Protein abundance in Escherichia coli K-12 MG1655 grown in glucose minimal medium [1-232 of 696]

Escherichia coli K-12 strain MG1655 was grown aerobically in small cultures of ABTG minimal medium, with glucose as the carbon source. These vehicle-treated control cultures were harvested after 9 hours, and whole-cell proteins were measured by label-free mass spectrometry. They serve as the untreated baseline for a study of the herbicide glyphosate.

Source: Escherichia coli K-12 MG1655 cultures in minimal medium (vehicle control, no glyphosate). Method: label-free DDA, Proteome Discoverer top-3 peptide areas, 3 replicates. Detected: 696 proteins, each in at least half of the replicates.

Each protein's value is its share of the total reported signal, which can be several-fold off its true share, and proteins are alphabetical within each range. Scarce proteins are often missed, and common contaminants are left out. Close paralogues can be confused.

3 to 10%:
adhE; clpB; dnaK; groEL; ompA; ompC; tufA.

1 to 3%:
aceE; aceF; eno; gadA; gapA; pflB; pgk; pykF; zinT.

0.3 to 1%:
ahpC; atpA; crr; cysK; fbaA; fusA; gadC; glyA; gpmA; groES; htpG; icd; ilvC; lpp; metE; ompT; oppA; pfkA; ppc; pta; ptsI; purA; rplA.
rplB; rplC; rplD; rplE; rplF; rplI; rplM; rplO; rplR; rplS; rpoA; rpoB; rpoC; rpsA; rpsB; rpsC; rpsD; rpsE; rpsF; rpsG; rpsI; rpsJ; rpsL.
rpsM; rpsO; serA; serS; slp; talB; thrA; tig; tpiA; tsf; yqjD.

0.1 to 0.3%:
aceA; aceB; acpP; alaS; arcA; argG; asnS; aspC; aspS; atpD.
atpE; atpF; bamA; carB; cirA; cspC; dapD; dps; fabA; fabB.
fabI; fepA; frr; gadB; gltB; glyS; gnd; gpmI; grcA; grpE.
guaA; guaB; gyrA; hisB; hslU; hupB; ihfB; ileS; infB; infC.
leuB; livJ; lon; lpdA; lrp; lysS; mdtE; metG; metK; metQ.
ompF; ompX; osmE; panC; pepD; pgi; pnp; pntA; ppiB; purB.
purC; purH; purL; pykA; rho; rmf; rplK; rplN; rplQ; rplT.
rplU; rplV; rplX; rplY; rpmB; rpsK; rpsN; rpsR; rpsS; rpsT.
rpsU; serC; skp; slyB; tcyJ; thrS; tktA; valS; wrbA; yaeH.
yagU; ydfZ; ydgH; yebC; yncE; znuA.

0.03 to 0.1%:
accD; ackA; ahpF; asnB; atpG; bamB; copA; crp; cydA; dacA; entE; entF; ettA; fabG; ftsH; ftsZ; gatY; gdhA; glnS; gltA; hdeB; hemL; hflC; hisC; hisG; kbp; ldhA; leuS.
lptD; lysC; minD; mreB; nusA; oppF; osmC; pepN; pheT; pliG; prfB; proS; ptsG; purT; pyrB; pyrG; pyrI; recA; ridA; rplJ; rplL; rplW; rpmG; rpoD; sbp; thrB; tktB; typA.
yahK; yajC; yajQ; ybjP; yeaG; ykgO; zwf.

Chaperones (GroEL, DnaK, ClpB), the major porins OmpA and OmpC, elongation factor Tu and glycolytic enzymes such as enolase and GAPDH lead the list, as expected for a bacterial whole-cell extract. The fermentative enzymes AdhE and PflB also rank high, which fits dense 5 ml cultures that may become oxygen-limited. The periplasmic zinc-binding protein ZinT is unusually prominent, and the stationary-phase protein Dps and the acid-resistance enzyme GadA are readily detected.